**Feces of Bacteroides thetaiotaomicron mono-colonized compared with germ-free male Swiss Webster mice**

Germ-free male Swiss Webster mice were colonized with Bacteroides thetaiotaomicron alone and their feces compared with germ-free controls four weeks later on the same chow. B. thetaiotaomicron has a very large repertoire of enzymes for breaking down dietary polysaccharides and host mucin glycans.

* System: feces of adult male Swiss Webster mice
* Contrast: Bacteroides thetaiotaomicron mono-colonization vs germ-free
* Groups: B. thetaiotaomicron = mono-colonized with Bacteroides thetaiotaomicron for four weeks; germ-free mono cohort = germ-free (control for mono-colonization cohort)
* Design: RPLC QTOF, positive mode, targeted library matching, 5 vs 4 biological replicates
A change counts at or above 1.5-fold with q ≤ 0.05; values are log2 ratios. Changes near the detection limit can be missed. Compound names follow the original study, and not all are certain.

Of 116 compounds tested, 33 were higher and 29 lower in “B. thetaiotaomicron” than in “germ-free mono cohort”.

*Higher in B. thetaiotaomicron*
Metabolite,Log2 fold change,Replicates agreeing
N-Acetylasparagine,+4.9,5/5
Xanthurenic acid,+4.7,5/5
Nicotinamide mononucleotide,+3.6,5/5
Erythritol or Threitol,+3.0,5/5
Urocanic acid,+2.9,5/5
S-Adenosylhomocysteine,+2.9,5/5
CAR 3:0,+2.7,5/5
N-Acetylneuraminic acid,+2.6,5/5
Pentadecanoic acid,+2.6,5/5
N-Acetylputrescine,+2.4,5/5
Lumichrome,+2.4,5/5
Spermidine,+2.3,5/5
Uracil,+2.2,5/5
N-Acetylglutamic acid,+2.2,5/5
Agmatine,+2.1,5/5
4-Hydroxyphenylacetic acid,+2.0,5/5
Adenine,+1.9,5/5
Nicotinamide,+1.7,5/5
Pipecolic acid,+1.6,5/5
Cytosine,+1.5,5/5
Allantoin,+1.4,5/5
Nicotinic acid or Picolinic acid,+1.3,5/5
Coproporphyrin III,+1.1,5/5
Choline,+1.0,5/5
Glutamic acid or N-Methyl-aspartic acid,+1.0,5/5
Cadaverine,+0.9,5/5
Taurine,+0.9,5/5
5-Hydroxylysine,+0.9,5/5
Amino(4-hydroxycyclohexyl)acetic acid,+0.8,5/5
Ferulic acid,+0.8,5/5
Aspartyl-phenylalanine,+0.7,5/5
Acetylcarnitine,+0.7,5/5
Arabitol or Xylitol,+0.6,5/5

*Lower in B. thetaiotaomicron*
Metabolite,Log2 fold change,Replicates agreeing
Disaccharide,-6.0,5/5
Maltotriose or Raffinose,-5.8,5/5
Hexose phosphate,-4.1,5/5
"1,6-Anhydroglucose",-3.8,5/5
Guanosine,-3.7,5/5
3-Hydroxypropionic acid,-3.2,5/5
Asparagine,-3.1,5/5
Adenosine,-2.5,5/5
Cystine,-2.1,5/5
Uridine,-2.1,5/5
Thymidine,-1.8,5/5
Allo-isoleucine or Isoleucine,-1.7,5/5
Leucine or Norleucine,-1.5,5/5
Hypoxanthine,-1.4,5/5
Citrulline,-1.3,5/5
Methylnicotinic acid,-1.2,5/5
Hexosamine,-1.2,5/5
5-Aminopentanoic acid or Valine,-1.2,5/5
Serine,-1.1,5/5
Glutamine,-1.1,5/5
Carnitine,-1.1,5/5
Inosine,-1.0,5/5
Cinnamoylglycine,-1.0,5/5
Hexose,-0.9,5/5
5'-Methylthioadenosine,-0.8,5/5
1-Aminocyclopropane-1-carboxylic acid,-0.8,5/5
Deoxycarnitine,-0.8,5/5
Cytidine,-0.8,5/5
4-Guanidinobutanoic acid,-0.6,5/5

Disaccharides, maltotriose/raffinose and hexose phosphate are strongly depleted, in keeping with vigorous carbohydrate use by this bacterium. N-acetylneuraminic acid rises, consistent with release of sialic acid from mucin by its sialidases. Several nucleosides decrease, including guanosine, adenosine and uridine.